## Gallus gallus GrpE protein homolog (GRPEL1) [Q5ZHV6]

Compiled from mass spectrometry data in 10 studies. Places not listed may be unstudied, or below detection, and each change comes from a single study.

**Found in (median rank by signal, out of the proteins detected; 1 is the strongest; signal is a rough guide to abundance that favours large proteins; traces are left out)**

chondrogenic micromass culture  rank 810 of 5900 (1 study)
skeletal muscle  rank 350 of 1000 (1 study)
liver  rank 660 of 3300 (2 studies, 210 to 1100)
midbrain  rank 900 of 5800 (1 study)
DT40 cells  rank 940 of 5100 (2 studies, 780 to 1100)
embryonic fibroblasts  rank 1100 of 2300 (1 study)
brain  rank 2200 of 6300 (1 study)
bursa of Fabricius (Gallus gallus with Reticuloendotheliosis virus)  rank 3900 of 5600 (1 study)

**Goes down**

day 15 vs day 1 of chondrogenic culture [chondrogenic micromass cultures from chicken embryonic limb bud chondroprogenitor cells]: 4.5× (n=3)
day 6 vs day 1 of chondrogenic culture [chondrogenic micromass cultures from chicken embryonic limb bud chondroprogenitor cells]: 31× (n=3)

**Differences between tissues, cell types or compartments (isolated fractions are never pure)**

migrasomes (trypsin) vs cell body [Gallus gallus embryo cells]: 1.6× higher (n=2)